Superoxide dismutase (sod1), Oreochromis niloticus [A0A669B9S0]

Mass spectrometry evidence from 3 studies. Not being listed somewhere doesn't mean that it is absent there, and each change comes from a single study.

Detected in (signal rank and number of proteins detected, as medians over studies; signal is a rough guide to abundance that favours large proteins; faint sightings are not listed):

- kidney [rank 92 of 1100 (1 study)]
- sperm [rank 230 of 2700 (1 study)]

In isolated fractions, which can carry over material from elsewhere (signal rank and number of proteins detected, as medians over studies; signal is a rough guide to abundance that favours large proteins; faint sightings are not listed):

- scales, hot-water extracted gelatin [rank 69 of 300 (1 study)]